ube2n, Ubiquitin conjugating enzyme E2 N in Xenopus tropicalis

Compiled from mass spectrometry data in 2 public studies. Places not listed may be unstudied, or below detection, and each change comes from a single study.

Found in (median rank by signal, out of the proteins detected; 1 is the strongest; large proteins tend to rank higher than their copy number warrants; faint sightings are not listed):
toe tip: no. 360 of 2300 (1 study)
back skin: no. 400 of 2100 (1 study)
toe tip with claw: no. 510 of 2100 (1 study)
embryo: no. 490 of 1900 (1 study)